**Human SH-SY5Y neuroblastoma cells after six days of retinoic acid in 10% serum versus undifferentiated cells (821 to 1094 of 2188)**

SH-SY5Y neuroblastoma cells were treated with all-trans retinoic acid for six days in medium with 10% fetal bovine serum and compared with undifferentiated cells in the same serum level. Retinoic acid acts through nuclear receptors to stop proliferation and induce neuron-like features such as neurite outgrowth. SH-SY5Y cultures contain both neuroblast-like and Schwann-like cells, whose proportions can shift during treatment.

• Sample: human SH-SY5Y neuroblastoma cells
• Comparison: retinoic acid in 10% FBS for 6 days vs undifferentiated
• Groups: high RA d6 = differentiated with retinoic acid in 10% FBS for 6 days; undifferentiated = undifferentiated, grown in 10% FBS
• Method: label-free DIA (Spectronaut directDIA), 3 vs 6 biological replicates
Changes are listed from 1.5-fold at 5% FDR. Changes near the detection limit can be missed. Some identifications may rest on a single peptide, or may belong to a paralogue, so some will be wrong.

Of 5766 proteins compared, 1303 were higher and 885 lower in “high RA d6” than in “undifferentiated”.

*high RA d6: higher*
DECR2 (Peroxisomal 2,4-dienoyl-CoA reductase [(3E)-enoyl-CoA-producing]): 2.8-fold; SMARCD3 (SWI/SNF-related matrix-associated actin-dependent regulator of chromatin subfamily D member 3): 2.8-fold; HSD17B11 (Estradiol 17-beta-dehydrogenase 11): 2.8-fold; FUCA1 (Tissue alpha-L-fucosidase): 2.8-fold; EFNB3 (Ephrin-B3): 2.8-fold; NUDT8 (Mitochondrial coenzyme A diphosphatase NUDT8): 2.8-fold; LRRC8A (Volume-regulated anion channel subunit LRRC8A): 2.8-fold; ARL8B (ADP-ribosylation factor-like protein 8B): 2.8-fold; COX17 (Cytochrome c oxidase copper chaperone): 2.8-fold; FLOT1 (Flotillin-1): 2.8-fold; HM13 (Signal peptide peptidase): 2.8-fold; STOM (Stomatin): 2.8-fold; REEP5 (Receptor expression-enhancing protein 5): 2.8-fold; SSR3 (Translocon-associated protein subunit gamma): 2.8-fold; FLOT2 (Flotillin-2): 2.8-fold; H6PD (GDH/6PGL endoplasmic bifunctional protein): 2.8-fold.
PNPLA8 (Calcium-independent phospholipase A2-gamma): 2.8-fold; THEM6 (Protein THEM6): 2.8-fold; CYP20A1 (Cytochrome P450 20A1): 2.8-fold; MTPAP (Poly(A) RNA polymerase, mitochondrial): 2.8-fold; ADAM17 (Disintegrin and metalloproteinase domain-containing protein 17): 2.7-fold; SIRT3 (NAD-dependent protein deacetylase sirtuin-3, mitochondrial): 2.7-fold; CYC1 (Cytochrome c1, heme protein, mitochondrial): 2.7-fold; ITGA2 (Integrin alpha-2): 2.7-fold; MPDU1 (Mannose-P-dolichol utilization defect 1 protein): 2.7-fold; PHF12 (PHD finger protein 12): 2.7-fold; RPN2 (Dolichyl-diphosphooligosaccharide--protein glycosyltransferase subunit 2): 2.7-fold; CNIH4 (Protein cornichon homolog 4): 2.7-fold; NDUFB1 (NADH dehydrogenase [ubiquinone] 1 beta subcomplex subunit 1): 2.7-fold; OPA3 (Optic atrophy 3 protein): 2.7-fold; VLDLR (Very low-density lipoprotein receptor): 2.7-fold; ATP2B3 (Plasma membrane calcium-transporting ATPase 3): 2.7-fold.
TPBG (Trophoblast glycoprotein): 2.7-fold; MTDH (Protein LYRIC): 2.7-fold; CTSB (Cathepsin B): 2.7-fold; GNAS (Guanine nucleotide-binding protein G(s) subunit alpha isoforms XLas): 2.7-fold; MTCH1 (Mitochondrial carrier homolog 1): 2.7-fold; SFT2D3 (Vesicle transport protein SFT2C): 2.7-fold; UNC5C (Netrin receptor UNC5C): 2.7-fold; CPXM1 (Probable carboxypeptidase X1): 2.7-fold; IDH3B (Isocitrate dehydrogenase [NAD] subunit beta, mitochondrial): 2.7-fold; CKAP2 (Cytoskeleton-associated protein 2): 2.7-fold; LEMD2 (LEM domain-containing protein 2): 2.6-fold; KIAA1191 (Putative monooxygenase p33MONOX): 2.6-fold; TMEM97 (Sigma intracellular receptor 2): 2.6-fold; HSD17B8 ((3R)-3-hydroxyacyl-CoA dehydrogenase): 2.6-fold; TOMM5 (Mitochondrial import receptor subunit TOM5 homolog): 2.6-fold; IGSF8 (Immunoglobulin superfamily member 8): 2.6-fold.
ANKLE2 (Ankyrin repeat and LEM domain-containing protein 2): 2.6-fold; MAOB (Amine oxidase [flavin-containing] B): 2.6-fold; LRRC4B (Leucine-rich repeat-containing protein 4B): 2.6-fold; VAPB (Vesicle-associated membrane protein-associated protein B/C): 2.6-fold; DNAJC5 (DnaJ homolog subfamily C member 5): 2.6-fold; SPCS1 (Signal peptidase complex subunit 1): 2.6-fold; GBA2 (Non-lysosomal glucosylceramidase): 2.6-fold; PIGT (GPI-anchor transamidase component PIGT): 2.6-fold; MRM1 (rRNA methyltransferase 1, mitochondrial): 2.6-fold; CTSA (Lysosomal protective protein): 2.6-fold; GLT8D1 (Glycosyltransferase 8 domain-containing protein 1): 2.6-fold; NFASC (Neurofascin): 2.6-fold; ABCB6 (ATP-binding cassette sub-family B member 6): 2.6-fold; PPIC (Peptidyl-prolyl cis-trans isomerase C): 2.6-fold; SDF2L1 (Stromal cell-derived factor 2-like protein 1): 2.6-fold; TMED2 (Transmembrane emp24 domain-containing protein 2): 2.6-fold.
AK4 (Adenylate kinase 4, mitochondrial): 2.6-fold; GOLM1 (Golgi membrane protein 1): 2.6-fold; COX6C (Cytochrome c oxidase subunit 6C): 2.6-fold; TMEM167A (Protein kish-A): 2.6-fold; SURF1 (Surfeit locus protein 1): 2.6-fold; ITGA3 (Integrin alpha-3): 2.6-fold; FAM162A (Protein FAM162A): 2.6-fold; MANBA (Beta-mannosidase): 2.6-fold; C6orf47 (Uncharacterized protein C6orf47): 2.6-fold; POLG (DNA polymerase subunit gamma-1): 2.6-fold; GALC (Galactocerebrosidase): 2.6-fold; STX5 (Syntaxin-5): 2.6-fold; ATP2B1 (Plasma membrane calcium-transporting ATPase 1): 2.6-fold; FECH (Ferrochelatase, mitochondrial): 2.6-fold; ABCD1 (ATP-binding cassette sub-family D member 1): 2.6-fold; CISD3 (CDGSH iron-sulfur domain-containing protein 3, mitochondrial): 2.6-fold.
PRKACB (cAMP-dependent protein kinase catalytic subunit beta): 2.6-fold; CACNB2 (Voltage-dependent L-type calcium channel subunit beta-2): 2.6-fold; POFUT2 (GDP-fucose protein O-fucosyltransferase 2): 2.6-fold; ARL8A (ADP-ribosylation factor-like protein 8A): 2.6-fold; NR2F6 (Nuclear receptor subfamily 2 group F member 6): 2.6-fold; TMEM43 (Transmembrane protein 43): 2.6-fold; GLRX (Glutaredoxin-1): 2.6-fold; STIM1 (Stromal interaction molecule 1): 2.6-fold; ANO6 (Anoctamin-6): 2.5-fold; DERL1 (Derlin-1): 2.5-fold; TPP1 (Tripeptidyl-peptidase 1): 2.5-fold; RAP2C (Ras-related protein Rap-2c): 2.5-fold; BET1L (BET1-like protein): 2.5-fold; NLGN1/NLGN2 (Neuroligin-1): 2.5-fold; PRCP (Lysosomal Pro-X carboxypeptidase): 2.5-fold; SPOP (Speckle-type POZ protein): 2.5-fold.
TMX1 (Thioredoxin-related transmembrane protein 1): 2.5-fold; CMAS (N-acylneuraminate cytidylyltransferase): 2.5-fold; STBD1 (Starch-binding domain-containing protein 1): 2.5-fold; LMBRD2 (G-protein coupled receptor-associated protein LMBRD2): 2.5-fold; ARL6IP1 (ADP-ribosylation factor-like protein 6-interacting protein 1): 2.5-fold; SFXN1 (Sideroflexin-1): 2.5-fold; PAFAH2 (Platelet-activating factor acetylhydrolase 2, cytoplasmic): 2.5-fold; ABHD11 (sn-1-specific diacylglycerol lipase ABHD11): 2.5-fold; SLC25A24 (Mitochondrial adenyl nucleotide antiporter SLC25A24): 2.5-fold; DDRGK1 (DDRGK domain-containing protein 1): 2.5-fold; SYN2 (Synapsin-2): 2.5-fold; IGF1R (Insulin-like growth factor 1 receptor): 2.5-fold; DDX51 (ATP-dependent RNA helicase DDX51): 2.5-fold; SH3BP4 (SH3 domain-binding protein 4): 2.5-fold; NUCB2 (Nucleobindin-2): 2.5-fold; EPHB4 (Ephrin type-B receptor 4): 2.5-fold.
TTC38 (Tetratricopeptide repeat protein 38): 2.5-fold; IDH3G (Isocitrate dehydrogenase [NAD] subunit gamma, mitochondrial): 2.5-fold; FAHD2B/FAHD2A (Oxaloacetate tautomerase FAHD2B, mitochondrial): 2.5-fold; HMGCL (Hydroxymethylglutaryl-CoA lyase, mitochondrial): 2.5-fold; KIF14 (Kinesin-like protein KIF14): 2.5-fold; NDUFB5 (NADH dehydrogenase [ubiquinone] 1 beta subcomplex subunit 5, mitochondrial): 2.5-fold; HADHB (Trifunctional enzyme subunit beta, mitochondrial): 2.5-fold; GALNT2 (Polypeptide N-acetylgalactosaminyltransferase 2): 2.5-fold; DGKA (Diacylglycerol kinase alpha): 2.5-fold; MAB21L1 (Putative nucleotidyltransferase MAB21L1): 2.5-fold; SCAMP2 (Secretory carrier-associated membrane protein 2): 2.5-fold; BCL2L13 (Bcl-2-like protein 13): 2.5-fold; DBH (Dopamine beta-hydroxylase): 2.5-fold; CCDC127 (Coiled-coil domain-containing protein 127): 2.5-fold; ARL10 (ADP-ribosylation factor-like protein 10): 2.5-fold; MYO19 (Unconventional myosin-XIX): 2.4-fold.
CXADR (Coxsackievirus and adenovirus receptor): 2.4-fold; MELTF (Melanotransferrin): 2.4-fold; TMED10 (Transmembrane emp24 domain-containing protein 10): 2.4-fold; EMC4 (ER membrane protein complex subunit 4): 2.4-fold; GRN (Progranulin): 2.4-fold; ELMOD2 (ELMO domain-containing protein 2): 2.4-fold; VPS13A (Intermembrane lipid transfer protein VPS13A): 2.4-fold; SLC12A4 (Solute carrier family 12 member 4): 2.4-fold; RP1 (Oxygen-regulated protein 1): 2.4-fold.

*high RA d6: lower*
DAP (Death-associated protein 1): 1.8-fold; TSR1 (Pre-rRNA-processing protein TSR1 homolog): 1.8-fold; GLCCI1 (Glucocorticoid-induced transcript 1 protein): 1.8-fold; BOP1 (Ribosome biogenesis protein BOP1): 1.8-fold; PAK1IP1 (p21-activated protein kinase-interacting protein 1): 1.8-fold; RPL13 (Large ribosomal subunit protein eL13): 1.8-fold; STAMBP (STAM-binding protein): 1.8-fold; RRS1 (Ribosome biogenesis regulatory protein homolog): 1.8-fold; JPT2 (Jupiter microtubule associated homolog 2): 1.8-fold; EEF2 (Elongation factor 2): 1.8-fold; DDX21 (Nucleolar RNA helicase 2): 1.8-fold; C11orf98 (Uncharacterized protein C11orf98): 1.8-fold; SHD (SH2 domain-containing adapter protein D): 1.8-fold; ELOA (Elongin-A): 1.8-fold; CLUH (Clustered mitochondria protein homolog): 1.8-fold; FNTA (Protein farnesyltransferase/geranylgeranyltransferase type-1 subunit alpha): 1.8-fold.
PPM1F (Protein phosphatase 1F): 1.8-fold; UBE2L3 (Ubiquitin-conjugating enzyme E2 L3): 1.8-fold; AFF4 (AF4/FMR2 family member 4): 1.8-fold; UBE2O ((E3-independent) E2 ubiquitin-conjugating enzyme): 1.8-fold; CHMP5 (Charged multivesicular body protein 5): 1.8-fold; METTL13 (eEF1A lysine and N-terminal methyltransferase): 1.8-fold; DDX19A (ATP-dependent RNA helicase DDX19A): 1.8-fold; CSK (Tyrosine-protein kinase CSK): 1.8-fold; EEF1B2 (Elongation factor 1-beta): 1.8-fold; ORC6 (Origin recognition complex subunit 6): 1.8-fold; TKFC (Triokinase/FMN cyclase): 1.8-fold; EIF3J (Eukaryotic translation initiation factor 3 subunit J): 1.8-fold; SRP14 (Signal recognition particle 14 kDa protein): 1.8-fold; SRP9 (Signal recognition particle 9 kDa protein): 1.8-fold; UBAP2L (Ubiquitin-associated protein 2-like): 1.8-fold; SMCR8 (Guanine nucleotide exchange protein SMCR8): 1.8-fold.
PPIA (Peptidyl-prolyl cis-trans isomerase A): 1.8-fold; RPL5 (Large ribosomal subunit protein uL18): 1.8-fold; ZPR1 (Zinc finger protein ZPR1): 1.8-fold; IRF2BP1 (Interferon regulatory factor 2-binding protein 1): 1.8-fold; RPL28 (Large ribosomal subunit protein eL28): 1.8-fold; PAXIP1 (PAX-interacting protein 1): 1.8-fold; MAD2L1BP (MAD2L1-binding protein): 1.8-fold; NT5C1A (Cytosolic 5'-nucleotidase 1A): 1.8-fold; UAP1 (UDP-N-acetylhexosamine pyrophosphorylase): 1.8-fold; KNOP1 (Lysine-rich nucleolar protein 1): 1.8-fold; CSDE1 (Cold shock domain-containing protein E1): 1.8-fold; FASN (Fatty acid synthase): 1.8-fold; TSSC4 (U5 small nuclear ribonucleoprotein TSSC4): 1.8-fold; MCM2 (DNA replication licensing factor MCM2): 1.8-fold; PCM1 (Pericentriolar material 1 protein): 1.8-fold; MAX (Protein max): 1.8-fold.
PFDN5 (Prefoldin subunit 5): 1.8-fold; FKBP5 (Peptidyl-prolyl cis-trans isomerase FKBP5): 1.8-fold; RPL3 (Large ribosomal subunit protein uL3): 1.8-fold; PTPN11 (Tyrosine-protein phosphatase non-receptor type 11): 1.8-fold; ANP32A (Acidic leucine-rich nuclear phosphoprotein 32 family member A): 1.8-fold; RPL19 (Large ribosomal subunit protein eL19): 1.8-fold; SYAP1 (Synapse-associated protein 1): 1.8-fold; APIP (Methylthioribulose-1-phosphate dehydratase): 1.8-fold; CMPK1 (UMP-CMP kinase): 1.8-fold; DR1 (Protein Dr1): 1.8-fold; RPS23 (Small ribosomal subunit protein uS12): 1.8-fold; PHF23 (PHD finger protein 23): 1.8-fold; COMMD6 (COMM domain-containing protein 6): 1.8-fold; COL1A1 (Collagen alpha-1(I) chain): 1.8-fold; TWIST1 (Twist-related protein 1): 1.8-fold; PAICS (Bifunctional phosphoribosylaminoimidazole carboxylase/phosphoribosylaminoimidazole succinocarboxamide synthetase): 1.8-fold.
UBE2V1 (Ubiquitin-conjugating enzyme E2 variant 1): 1.8-fold; SAP30BP (SAP30-binding protein): 1.8-fold; XPOT (Exportin-T): 1.8-fold; SNX12 (Sorting nexin-12): 1.7-fold; IMPDH1 (Inosine-5'-monophosphate dehydrogenase 1): 1.7-fold; NOSIP (Nitric oxide synthase-interacting protein): 1.7-fold; EIF6 (Eukaryotic translation initiation factor 6): 1.7-fold; C12orf57 (Protein C10): 1.7-fold; DIP2B (Disco-interacting protein 2 homolog B): 1.7-fold; CAD (Multifunctional protein CAD): 1.7-fold; RPL7A (Large ribosomal subunit protein eL8): 1.7-fold; PAPOLA (Poly(A) polymerase alpha): 1.7-fold; GSPT2 (Eukaryotic peptide chain release factor GTP-binding subunit ERF3B): 1.7-fold; UBE2H (Ubiquitin-conjugating enzyme E2 H): 1.7-fold; TRIP13 (Pachytene checkpoint protein 2 homolog): 1.7-fold; STON2 (Stonin-2): 1.7-fold.
IPO8 (Importin-8): 1.7-fold; HEMK2 (Methyltransferase HEMK2): 1.7-fold; GEMIN5 (Gem-associated protein 5): 1.7-fold; OGFR (Opioid growth factor receptor): 1.7-fold; RACK1 (Small ribosomal subunit protein RACK1): 1.7-fold; MCRIP1 (Mapk-regulated corepressor-interacting protein 1): 1.7-fold; HSP90AB1 (Heat shock protein HSP 90-beta): 1.7-fold; MAD2L1 (Mitotic spindle assembly checkpoint protein MAD2A): 1.7-fold; DPH2 (2-(3-amino-3-carboxypropyl)histidine synthase subunit 2): 1.7-fold; MSI1 (RNA-binding protein Musashi homolog 1): 1.7-fold; RPL21 (Large ribosomal subunit protein eL21): 1.7-fold; UBXN7 (UBX domain-containing protein 7): 1.7-fold; CARM1 (Histone-arginine methyltransferase CARM1): 1.7-fold; RBM12 (RNA-binding protein 12): 1.7-fold; EIF3H (Eukaryotic translation initiation factor 3 subunit H): 1.7-fold; TBCB (Tubulin-folding cofactor B): 1.7-fold.
SMC4 (Structural maintenance of chromosomes protein 4): 1.7-fold; SUPT7L (STAGA complex 65 subunit gamma): 1.7-fold; RBM28 (RNA-binding protein 28): 1.7-fold; PFDN2 (Prefoldin subunit 2): 1.7-fold; TXLNG (Gamma-taxilin): 1.7-fold; CPPED1 (Serine/threonine-protein phosphatase CPPED1): 1.7-fold; CNOT2 (CCR4-NOT transcription complex subunit 2): 1.7-fold; DCPS (m7GpppX diphosphatase): 1.7-fold; GMFB (Glia maturation factor beta): 1.7-fold; KIAA1143 (Uncharacterized protein KIAA1143): 1.7-fold; MTPN (Myotrophin): 1.7-fold; TPT1 (Translationally-controlled tumor protein): 1.7-fold; TSR2 (Pre-rRNA-processing protein TSR2 homolog): 1.7-fold; RNPS1 (RNA-binding protein with serine-rich domain 1): 1.7-fold; SUMO2 (Small ubiquitin-related modifier 2): 1.7-fold; SPC24 (Kinetochore protein Spc24): 1.7-fold.
TRMT6 (tRNA (adenine(58)-N(1))-methyltransferase non-catalytic subunit TRM6): 1.7-fold; TRMT112 (Multifunctional methyltransferase subunit TRM112-like protein): 1.7-fold; RPL35 (Large ribosomal subunit protein uL29): 1.7-fold; GTF2B (Transcription initiation factor IIB): 1.7-fold; SH3GL1 (Endophilin-A2): 1.7-fold; NAA50 (N-alpha-acetyltransferase 50): 1.7-fold; FNBP4 (Formin-binding protein 4): 1.7-fold; PPP4C (Serine/threonine-protein phosphatase 4 catalytic subunit): 1.7-fold; MCM7 (DNA replication licensing factor MCM7): 1.7-fold; NOP2 (28S rRNA (cytosine(4447)-C(5))-methyltransferase): 1.7-fold; ZC3H4 (Zinc finger CCCH domain-containing protein 4): 1.7-fold; NUDT5 (ADP-sugar pyrophosphatase): 1.7-fold; SARS1 (Serine--tRNA ligase, cytoplasmic): 1.7-fold; EIF3F (Eukaryotic translation initiation factor 3 subunit F): 1.7-fold; XPO5 (Exportin-5): 1.7-fold; CHTOP (Chromatin target of PRMT1 protein): 1.7-fold.
UBA2 (SUMO-activating enzyme subunit 2): 1.7-fold; GSPT1 (Eukaryotic peptide chain release factor GTP-binding subunit ERF3A): 1.7-fold; NAA25 (N-alpha-acetyltransferase 25, NatB auxiliary subunit): 1.7-fold; TRIM67 (Tripartite motif-containing protein 67): 1.7-fold; ENO1 (Alpha-enolase): 1.7-fold; PICK1 (PRKCA-binding protein): 1.7-fold; PSPH (Phosphoserine phosphatase): 1.7-fold; PHGDH (D-3-phosphoglycerate dehydrogenase): 1.7-fold; COMMD5 (COMM domain-containing protein 5): 1.7-fold.